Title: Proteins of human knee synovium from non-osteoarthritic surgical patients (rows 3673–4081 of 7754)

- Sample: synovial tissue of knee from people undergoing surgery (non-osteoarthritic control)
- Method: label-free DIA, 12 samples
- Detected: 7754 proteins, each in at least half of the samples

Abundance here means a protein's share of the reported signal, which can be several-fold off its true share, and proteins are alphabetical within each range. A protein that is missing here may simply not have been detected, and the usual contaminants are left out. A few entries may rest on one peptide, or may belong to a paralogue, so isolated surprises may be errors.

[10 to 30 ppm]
- Mth938 domain-containing protein (AAMDC)
- 4-aminobutyrate aminotransferase, mitochondrial (ABAT)
- ATP-binding cassette sub-family D member 3 (ABCD3)
- Short/branched chain specific acyl-CoA dehydrogenase, mitochondrial (ACADSB)
- Arf-GAP with coiled-coil, ANK repeat and PH domain-containing protein 2 (ACAP2)
- Peroxisomal acyl-coenzyme A oxidase 1 (ACOX1)
- Acetyl-coenzyme A synthetase 2-like, mitochondrial (ACSS1)
- ADP-ribosylhydrolase ARH1 (ADPRH)
- Proline-rich AKT1 substrate 1 (AKT1S1)
- Succinate-semialdehyde dehydrogenase, mitochondrial (ALDH5A1)
- Dol-P-Glc:Glc(2)Man(9)GlcNAc(2)-PP-Dol alpha-1,2-glucosyltransferase (ALG10)
- Dol-P-Man:Man(7)GlcNAc(2)-PP-Dol alpha-1,6-mannosyltransferase (ALG12)
- AMP deaminase 1 (AMPD1)
- Ankyrin repeat and KH domain-containing protein 1 (ANKHD1)
- Anoctamin-10 (ANO10)
- Anosmin-1 (ANOS1)
- Rho GTPase-activating protein 10 (ARHGAP10)
- Rho guanine nucleotide exchange factor 12 (ARHGEF12)
- Rho guanine nucleotide exchange factor 6 (ARHGEF6)
- Armadillo repeat-containing protein 1 (ARMC1)
- Arf-GAP with SH3 domain, ANK repeat and PH domain-containing protein 3 (ASAP3)
- Asparagine synthetase [glutamine-hydrolyzing] (ASNS)
- Autophagy-related protein 13 (ATG13)
- Autophagy-related protein 16-1 (ATG16L1)
- Atlastin-2 (ATL2)
- Sarcoplasmic/endoplasmic reticulum calcium ATPase 3 (ATP2A3)
- Methylglutaconyl-CoA hydratase, mitochondrial (AUH)
- Small ribosomal subunit protein mS38 (AURKAIP1)
- Beta-1,3-glucosyltransferase (B3GLCT)
- BRISC and BRCA1-A complex member 1 (BABAM1)
- BRISC and BRCA1-A complex member 2 (BABAM2)
- BAG family molecular chaperone regulator 5 (BAG5)
- Bcl-2 homologous antagonist/killer (BAK1)
- BBSome complex member BBS2 (BBS2)
- 2-oxoisovalerate dehydrogenase subunit beta, mitochondrial (BCKDHB)
- B-cell lymphoma/leukemia 10 (BCL10)
- B-cell CLL/lymphoma 7 protein family member C (BCL7C)
- D-beta-hydroxybutyrate dehydrogenase, mitochondrial (BDH1)
- Serine hydrolase BPHL (BPHL)
- Ribosome biogenesis protein BRX1 homolog (BRIX1)
- Calcium homeostasis modulator protein 2 (CALHM2)
- F-actin-uncapping protein LRRC16A (CARMIL1)
- Peripheral plasma membrane protein CASK (CASK)
- Caspase-6 (CASP6)
- CCN family member 3 (CCN3)
- Cyclin-D1-binding protein 1 (CCNDBP1)
- CD2-associated protein (CD2AP)
- ADP-ribosyl cyclase/cyclic ADP-ribose hydrolase 1 (CD38)
- Parafibromin (CDC73)
- Cyclin-dependent kinase 11B (CDK11B)
- CUGBP Elav-like family member 1 (CELF1)
- CUGBP Elav-like family member 2 (CELF2)
- Complement factor H-related protein 3 (CFHR3)
- MICOS complex subunit MIC25 (CHCHD6)
- Neural cell adhesion molecule L1-like protein (CHL1)
- Rab proteins geranylgeranyltransferase component A 1 (CHM)
- Carbohydrate sulfotransferase 3 (CHST3)
- H(+)/Cl(-) exchange transporter 6 (CLCN6)
- Claudin domain-containing protein 1 (CLDND1)
- CAP-Gly domain-containing linker protein 1 (CLIP1)
- Bis(monoacylglycero)phosphate synthase CLN5 (CLN5)
- Protein canopy homolog 3 (CNPY3)
- COMM domain-containing protein 1 (COMMD1)
- COMM domain-containing protein 8 (COMMD8)
- Ubiquinone biosynthesis protein COQ9, mitochondrial (COQ9)
- Cytochrome c oxidase subunit 8A, mitochondrial (COX8A)
- Cleavage and polyadenylation specificity factor subunit 1 (CPSF1)
- Cleavage and polyadenylation specificity factor subunit 3 (CPSF3)
- Casein kinase I isoform gamma-1 (CSNK1G1)
- CTP synthase 1 (CTPS1)
- Cathepsin F (CTSF)
- CTTNBP2 N-terminal-like protein (CTTNBP2NL)
- Cytohesin-3 (CYTH3)
- Disheveled-associated activator of morphogenesis 2 (DAAM2)
- Lariat debranching enzyme (DBR1)
- Deoxycytidine kinase (DCK)
- DNA damage-binding protein 2 (DDB2)
- Probable ATP-dependent RNA helicase DDX46 (DDX46)
- ATP-dependent RNA helicase DDX54 (DDX54)
- DENN domain-containing protein 2B (DENND2B)
- Diacylglycerol kinase alpha (DGKA)
- Delta(24)-sterol reductase (DHCR24)
- Dickkopf-related protein 3 (DKK3)
- Dematin (DMTN)
- DnaJ homolog subfamily B member 4 (DNAJB4)
- DnaJ homolog subfamily C member 1 (DNAJC1)
- DnaJ homolog subfamily C member 9 (DNAJC9)
- Docking protein 2 (DOK2)
- Dolichyldiphosphatase 1 (DOLPP1)
- Diphthine--ammonia ligase (DPH6)
- Dipeptidyl peptidase 9 (DPP9)
- Dysbindin (DTNBP1)
- Enoyl-CoA delta isomerase 2 (ECI2)
- Endothelial differentiation-related factor 1 (EDF1)
- Ephrin-B1 (EFNB1)
- Protein EFR3 homolog A (EFR3A)
- Eukaryotic translation initiation factor 5B (EIF5B)
- Neutrophil elastase (ELANE)
- Elongator complex protein 1 (ELP1)
- Elongator complex protein 5 (ELP5)
- Mitochondrial enolase superfamily member 1 (ENOSF1)
- Autotaxin (ENPP2)
- Mammalian ependymin-related protein 1 (EPDR1)
- F-box only protein 21 (FBXO21)
- F-BAR domain only protein 2 (FCHO2)
- NADPH:adrenodoxin oxidoreductase, mitochondrial (FDXR)
- Flap endonuclease 1 (FEN1)
- Acyl-coenzyme A diphosphatase FITM2 (FITM2)
- Peptidyl-prolyl cis-trans isomerase FKBP8 (FKBP8)
- FLYWCH family member 2 (FLYWCH2)
- Fragile X messenger ribonucleoprotein 1 (FMR1)
- Ferric-chelate reductase 1 (FRRS1)
- Alpha-ketoglutarate-dependent dioxygenase FTO (FTO)
- FUN14 domain-containing protein 1 (FUNDC1)
- FYVE and coiled-coil domain-containing protein 1 (FYCO1)
- Ras GTPase-activating protein-binding protein 2 (G3BP2)
- Large ribosomal subunit protein mL64 (GADD45GIP1)
- GTPase-activating protein and VPS9 domain-containing protein 1 (GAPVD1)
- Glutamine amidotransferase-like class 1 domain-containing protein 1 (GATD1)
- Golgi-specific brefeldin A-resistance guanine nucleotide exchange factor 1 (GBF1)
- Ganglioside-induced differentiation-associated protein 2 (GDAP2)
- Golgi to ER traffic protein 4 homolog (GET4)
- GRB10-interacting GYF protein 2 (GIGYF2)
- PDZ domain-containing protein GIPC2 (GIPC2)
- Ganglioside GM2 activator (GM2A)
- N-acetylglucosamine-1-phosphotransferase subunit gamma (GNPTG)
- Glypican-4 (GPC4)
- Neuronal membrane glycoprotein M6-b (GPM6B)
- Golgi pH regulator A (GPR89A/GPR89B)
- G protein-coupled receptor kinase 5 (GRK5)
- Progranulin (GRN)
- Gasdermin-A (GSDMA)
- Gasdermin-E (GSDME)
- Glutathione S-transferase Mu 4 (GSTM4)
- General transcription factor 3C polypeptide 5 (GTF3C5)
- GTP-binding protein 1 (GTPBP1)
- Glycogen [starch] synthase, muscle (GYS1)
- Protein deacetylase HDAC6 (HDAC6)
- 5'-deoxynucleotidase HDDC2 (HDDC2)
- E3 ubiquitin-protein ligase HECTD3 (HECTD3)
- Hepatic and glial cell adhesion molecule (HEPACAM)
- Hereditary hemochromatosis protein (HFE)
- Hepatocyte growth factor activator serine protease (HGFAC)
- HIG1 domain family member 1A, mitochondrial (HIGD1A)
- Adenosine 5'-monophosphoramidase HINT3 (HINT3)
- Hexokinase-2 (HK2)
- Porphobilinogen deaminase (HMBS)
- Hemicentin-1 (HMCN1)
- High mobility group protein 20A (HMG20A)
- Histone PARylation factor 1 (HPF1)
- Heparan sulfate 2-O-sulfotransferase 1 (HS2ST1)
- Iron-sulfur cluster co-chaperone protein HscB (HSCB)
- Heat shock factor protein 1 (HSF1)
- 17S U2 SnRNP complex component HTATSF1 (HTATSF1)
- Hyccin (HYCC1)
- Immunoglobulin-binding protein 1 (IGBP1)
- Immunoglobulin heavy variable 1-24 (IGHV1-24)
- Immunoglobulin heavy variable 1-46 (IGHV1-46)
- Immunoglobulin heavy variable 1-69 (IGHV1-69)
- Interleukin-10 receptor subunit beta (IL10RB)
- Pro-interleukin-16 (IL16)
- Interleukin-3 receptor subunit alpha (IL3RA)
- Integrator complex subunit 3 (INTS3)
- Importin-4 (IPO4)
- Pre-mRNA-splicing factor ISY1 homolog (ISY1)
- Integrin alpha-3 (ITGA3)
- Integral membrane protein 2B (ITM2B)
- Intersectin-1 (ITSN1)
- Tyrosine-protein kinase JAK2 (JAK2)
- Bifunctional peptidase and (3S)-lysyl hydroxylase JMJD7 (JMJD7)
- Histone acetyltransferase KAT8 (KAT8)
- Lysine-specific demethylase 4B (KDM4B)
- Keratocan (KERA)
- Alpha-ketoglutarate dehydrogenase component 4 (KGD4)
- Kinesin-like protein KIF16B (KIF16B)
- KIF-binding protein (KIFBP)
- Kin of IRRE-like protein 1 (KIRREL1)
- Kelch-like protein 11 (KLHL11)
- Protein KRI1 homolog (KRI1)
- Kynurenine--oxoglutarate transaminase 3 (KYAT3)
- LanC-like protein 2 (LANCL2)
- La-related protein 7 (LARP7)
- Low density lipoprotein receptor adapter protein 1 (LDLRAP1)
- Inner nuclear membrane protein Man1 (LEMD3)
- Lysyl oxidase homolog 1 (LOXL1)
- Acyl-CoA:lysophosphatidylglycerol acyltransferase 1 (LPGAT1)
- Volume-regulated anion channel subunit LRRC8C (LRRC8C)
- Lymphocyte-specific protein 1 (LSP1)
- Leucine rich adaptor protein 1-like (LURAP1L)
- Acyl-protein thioesterase 2 (LYPLA2)
- Melanoma-associated antigen D2 (MAGED2)
- Alpha-mannosidase 2 (MAN2A1)
- Epididymis-specific alpha-mannosidase (MAN2B2)
- MAP7 domain-containing protein 3 (MAP7D3)
- E3 ubiquitin-protein ligase MARCHF5 (MARCHF5)
- Myristoylated alanine-rich C-kinase substrate (MARCKS)
- MARVEL domain-containing protein 1 (MARVELD1)
- Matrilin-4 (MATN4)
- Mitochondrial antiviral-signaling protein (MAVS)
- Methyl-CpG-binding domain protein 1 (MBD1)
- Mediator of RNA polymerase II transcription subunit 18 (MED18)
- Mesoderm-specific transcript homolog protein (MEST)
- Methionine aminopeptidase 2 (METAP2)
- RNA N(6)-adenosine-methyltransferase METTL16 (METTL16)
- [F-actin]-monooxygenase MICAL1 (MICAL1)
- Protein MIX23 (MIX23)
- DNA mismatch repair protein Mlh1 (MLH1)
- Methylmalonic aciduria type A protein, mitochondrial (MMAA)
- Protein MON2 homolog (MON2)
- ATPase MORC2 (MORC2)
- Mannose-6-phosphate isomerase (MPI)
- Ras-related protein M-Ras (MRAS)
- Large ribosomal subunit protein uL11m (MRPL11)
- Large ribosomal subunit protein uL22m (MRPL22)
- Large ribosomal subunit protein mL40 (MRPL40)
- Large ribosomal subunit protein mL41 (MRPL41)
- Large ribosomal subunit protein mL44 (MRPL44)
- Large ribosomal subunit protein mL49 (MRPL49)
- Large ribosomal subunit protein mL53 (MRPL53)
- Small ribosomal subunit protein mS26 (MRPS26)
- Small ribosomal subunit protein uS9m (MRPS9)
- Cytochrome c oxidase subunit 3 (MT-CO3)
- NADH-ubiquinone oxidoreductase chain 4 (MT-ND4)
- Methylenetetrahydrofolate reductase (NADPH) (MTHFR)
- Translation initiation factor IF-2, mitochondrial (MTIF2)
- Myotubularin-related protein 9 (MTMR9)
- Protein MTSS 1 (MTSS1)
- Diphosphomevalonate decarboxylase (MVD)
- Matrix remodeling-associated protein 8 (MXRA8)
- Myc target protein 1 (MYCT1)
- Myosin-8 (MYH8)
- Unconventional myosin-XVIIIa (MYO18A)
- Unconventional myosin-Va (MYO5A)
- N-alpha-acetyltransferase 20 (NAA20)
- N-alpha-acetyltransferase 50 (NAA50)
- SH2/SH3 adapter protein NCK1 (NCK1)
- Nuclear receptor coactivator 5 (NCOA5)
- Neurofilament light polypeptide (NEFL)
- Negative elongation factor C/D (NELFCD)
- Nexilin (NEXN)
- MKI67 FHA domain-interacting nucleolar phosphoprotein (NIFK)
- NPC intracellular cholesterol transporter 1 (NPC1)
- Nuclear receptor subfamily 2 group F member 6 (NR2F6)
- 28S rRNA (cytosine-C(5))-methyltransferase (NSUN5)
- Netrin-1 (NTN1)
- Iron-sulfur cluster transfer protein NUBPL (NUBPL)
- Nucleobindin-2 (NUCB2)
- NudC domain-containing protein 1 (NUDCD1)
- NudC domain-containing protein 2 (NUDCD2)
- Nuclear pore complex protein Nup205 (NUP205)
- Opioid growth factor receptor (OGFR)
- 5-oxoprolinase (OPLAH)
- Oxysterol-binding protein-related protein 1 (OSBPL1A)
- Oxysterol-binding protein-related protein 9 (OSBPL9)
- Ubiquitin thioesterase otulin (OTULIN)
- 3-oxoacyl-[acyl-carrier-protein] synthase, mitochondrial (OXSM)
- Prolyl 3-hydroxylase 3 (P3H3)
- Phosphofurin acidic cluster sorting protein 1 (PACS1)
- Protein kinase C and casein kinase substrate in neurons protein 3 (PACSIN3)
- Platelet-activating factor acetylhydrolase IB subunit alpha1 (PAFAH1B3)
- Pterin-4-alpha-carbinolamine dehydratase 2 (PCBD2)
- Protocadherin-12 (PCDH12)
- PCI domain-containing protein 2 (PCID2)
- Ethanolamine-phosphate cytidylyltransferase (PCYT2)
- Platelet-derived growth factor receptor alpha (PDGFRA)
- Pyruvate dehydrogenase protein X component, mitochondrial (PDHX)
- Sister chromatid cohesion protein PDS5 homolog B (PDS5B)
- Serine/threonine-protein phosphatase PGAM5, mitochondrial (PGAM5)
- Lysine-specific demethylase PHF2 (PHF2)
- PH-interacting protein (PHIP)
- PIH1 domain-containing protein 1 (PIH1D1)
- Phosphatidylinositol 3-kinase catalytic subunit type 3 (PIK3C3)
- Phosphatidylinositol 3-kinase regulatory subunit alpha (PIK3R1)
- Serine/threonine-protein kinase N1 (PKN1)
- Secretory phospholipase A2 receptor (PLA2R1)
- Pleckstrin homology domain-containing family A member 1 (PLEKHA1)
- Plexin-A1 (PLXNA1)
- Mitochondrial-processing peptidase subunit beta (PMPCB)
- Probable thioesterase PNKD (PNKD)
- Patatin-like phospholipase domain-containing protein 6 (PNPLA6)
- DNA-directed RNA polymerase II subunit RPB2 (POLR2B)
- Protein phosphatase 1G (PPM1G)
- Neurabin-2 (PPP1R9B)
- Serine/threonine-protein phosphatase 6 regulatory subunit 3 (PPP6R3)
- Phosphatidylinositol 3,4,5-trisphosphate-dependent Rac exchanger 1 protein (PREX1)
- Bone marrow proteoglycan (PRG2)
- Vitamin K-dependent protein C (PROC)
- Serine protease 23 (PRSS23)
- Exopolyphosphatase PRUNE1 (PRUNE1)
- Phosphatidylinositol 3,4,5-trisphosphate 3-phosphatase and dual-specificity protein phosphatase PTEN (PTEN)
- Tyrosine-protein phosphatase non-receptor type 12 (PTPN12)
- Receptor-type tyrosine-protein phosphatase alpha (PTPRA)
- Receptor-type tyrosine-protein phosphatase epsilon (PTPRE)
- Putative peptidyl-tRNA hydrolase PTRHD1 (PTRHD1)
- Paxillin (PXN)
- Queuine tRNA-ribosyltransferase catalytic subunit 1 (QTRT1)
- Rab3 GTPase-activating protein catalytic subunit (RAB3GAP1)
- Ras-related protein Rab-6B (RAB6B)
- Rab5 GDP/GTP exchange factor (RABGEF1)
- Rab-like protein 6 (RABL6)
- Probable arginine--tRNA ligase, mitochondrial (RARS2)
- Ras GTPase-activating protein 1 (RASA1)
- Ras-interacting protein 1 (RASIP1)
- Retinoblastoma-binding protein 5 (RBBP5)
- Pre-mRNA-splicing factor RBM22 (RBM22)
- Recombining binding protein suppressor of hairless (RBPJ)
- Antiviral innate immune response receptor RIG-I (RIGI)
- E3 ubiquitin-protein ligase RING1 (RING1)
- Rho family-interacting cell polarization regulator 1 (RIPOR1)
- Regulator of MON1-CCZ1 complex (RMC1)
- Ribonuclease T2 (RNASET2)
- E3 ubiquitin-protein ligase RNF213 (RNF213)
- mRNA cap guanine-N(7) methyltransferase (RNMT)
- Large ribosomal subunit protein eL42 (RPL36A)
- Ribonuclease P protein subunit p30 (RPP30)
- RRP12-like protein (RRP12)
- Retinoic acid receptor RXR-beta (RXRB)
- Serine dehydratase-like (SDSL)
- Vesicle-trafficking protein SEC22a (SEC22A)
- Translocation protein SEC63 homolog (SEC63)
- Semaphorin-3B (SEMA3B)
- Selenide, water dikinase 2 (SEPHS2)
- Septin-4 (SEPTIN4)
- Septin-5 (SEPTIN5)
- Protein Z-dependent protease inhibitor (SERPINA10)
- Solute carrier family 12 member 9 (SLC12A9)
- Neutral amino acid transporter A (SLC1A4)
- Mitochondrial S-adenosylmethionine carrier protein (SLC25A26)
- Solute carrier family 35 member F6 (SLC35F6)
- Sodium-coupled neutral amino acid transporter 7 (SLC38A7)
- Zinc transporter ZIP10 (SLC39A10)
- SWI/SNF-related matrix-associated actin-dependent regulator of chromatin subfamily A member 2 (SMARCA2)
- SWI/SNF-related matrix-associated actin-dependent regulator of chromatin subfamily E member 1 (SMARCE1)
- Essential MCU regulator, mitochondrial (SMDT1)
- Sushi, nidogen and EGF-like domain-containing protein 1 (SNED1)
- Alpha-1-syntrophin (SNTA1)
- Sorting nexin-24 (SNX24)
- Sorting nexin-33 (SNX33)
- Sterol O-acyltransferase 1 (SOAT1)
- Sortilin (SORT1)
- C-Jun-amino-terminal kinase-interacting protein 4 (SPAG9)
- Spartin (SPART)
- SRSF protein kinase 1 (SRPK1)
- Serine/arginine-rich splicing factor 5 (SRSF5)
- STARD3 N-terminal-like protein (STARD3NL)
- Double-stranded RNA-binding protein Staufen homolog 1 (STAU1)
- Stathmin (STMN1)
- Stonin-1 (STON1)
- Syntaxin-binding protein 6 (STXBP6)
- Transcription initiation factor TFIID subunit 2 (TAF2)
- TBC1 domain family member 2B (TBC1D2B)
- TBC1 domain family member 5 (TBC1D5)
- Transcription elongation factor A protein 3 (TCEA3)
- Transforming growth factor-beta receptor-associated protein 1 (TGFBRAP1)
- Thrombomodulin (THBD)
- Protein THEMIS2 (THEMIS2)
- Thrombospondin type-1 domain-containing protein 7A (THSD7A)
- Tight junction protein 2 (TJP2)
- Toll-like receptor 2 (TLR2)
- Toll-like receptor 8 (TLR8)
- Bax inhibitor 1 (TMBIM6)
- Transmembrane protein 104 (TMEM104)
- Transmembrane protein 120A (TMEM120A)
- Transmembrane protein 161A (TMEM161A)
- Transmembrane protein 168 (TMEM168)
- Transmembrane protein 201 (TMEM201)
- Transmembrane protein 50A (TMEM50A)
- Transmembrane protein 87A (TMEM87A)
- Tumor necrosis factor alpha-induced protein 8-like protein 2 (TNFAIP8L2)
- Transportin-3 (TNPO3)
- Mitochondrial import receptor subunit TOM40B (TOMM40L)
- Torsin-1A-interacting protein 2 (TOR1AIP2)
- EKC/KEOPS complex subunit TPRKB (TPRKB)
- Trafficking protein particle complex subunit 10 (TRAPPC10)
- Trafficking protein particle complex subunit 6B (TRAPPC6B)
- Thyroid receptor-interacting protein 6 (TRIP6)
- tRNA (adenine(58)-N(1))-methyltransferase non-catalytic subunit TRM6 (TRMT6)
- tRNA (adenine(58)-N(1))-methyltransferase catalytic subunit TRMT61A (TRMT61A)
- Zinc finger transcription factor Trps1 (TRPS1)
- Tubulin beta-1 chain (TUBB1)
- Gamma-tubulin complex component 2 (TUBGCP2)
- Tumor suppressor candidate gene 1 protein (TUSC1)
- Thioredoxin, mitochondrial (TXN2)
- Thioredoxin reductase 1, cytoplasmic (TXNRD1)
- Thioredoxin reductase 2, mitochondrial (TXNRD2)
- Uveal autoantigen with coiled-coil domains and ankyrin repeats (UACA)
- Ubiquitin conjugation factor E4 B (UBE4B)
- Ubiquitin-like protein 4A (UBL4A)
- Ubiquilin-1 (UBQLN1)
- E3 ubiquitin-protein ligase UBR4 (UBR4)
- UBX domain-containing protein 1 (UBXN1)
- Ubiquitin carboxyl-terminal hydrolase isozyme L5 (UCHL5)
- Ufm1-specific protease 2 (UFSP2)
- Nucleolar pre-ribosomal-associated protein 1 (URB1)
- Unconventional prefoldin RPB5 interactor 1 (URI1)
- Ubiquitin carboxyl-terminal hydrolase 46 (USP46)
- U3 small nucleolar RNA-associated protein 14 homolog A (UTP14A)
- UV radiation resistance-associated gene protein (UVRAG)
- Vacuolar protein-sorting-associated protein 36 (VPS36)
- Vacuolar protein sorting-associated protein 37B (VPS37B)
- Vacuolar protein sorting-associated protein 51 homolog (VPS51)
- WD repeat-containing protein 13 (WDR13)
- WD repeat-containing protein 37 (WDR37)
- WD and tetratricopeptide repeats protein 1 (WDTC1)
- Xaa-Pro aminopeptidase 2 (XPNPEP2)
- Xaa-Pro aminopeptidase 3 (XPNPEP3)
- Protein YIPF3 (YIPF3)
- Palmitoyltransferase ZDHHC20 (ZDHHC20)
- Zinc finger MIZ domain-containing protein 1 (ZMIZ1)